## Arabidopsis thaliana bVPE, Vacuolar-processing enzyme beta-isozyme

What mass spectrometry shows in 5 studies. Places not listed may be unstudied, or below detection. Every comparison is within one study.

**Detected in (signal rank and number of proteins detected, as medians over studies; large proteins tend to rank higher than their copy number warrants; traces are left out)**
seed; #130 of 1400 (3 studies, 130 to 190)
dry seed; #280 of 2800 (1 study)

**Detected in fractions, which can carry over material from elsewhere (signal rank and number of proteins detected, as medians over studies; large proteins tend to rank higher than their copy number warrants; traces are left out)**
seed, monosomes; #680 of 6300 (1 study)
seed, polysomes; #760 of 6400 (1 study)

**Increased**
seeds of Arabidopsis thaliana accession Cvi-0 vs seeds of Arabidopsis thaliana accession Col-0; Cvi-0 vs Col-0, imbibed seeds, monosomal fraction: 4.3× (n=3)

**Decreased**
seeds of Arabidopsis thaliana Col-0; 26 h vs 6 h after imbibition: 1.6× (n=3)
seeds of Arabidopsis thaliana Col-0; 48 h vs 26 h after imbibition: 2.7× (n=3)
seeds of Arabidopsis thaliana Col-0; 72 h vs 48 h after imbibition: 2.1× (n=3)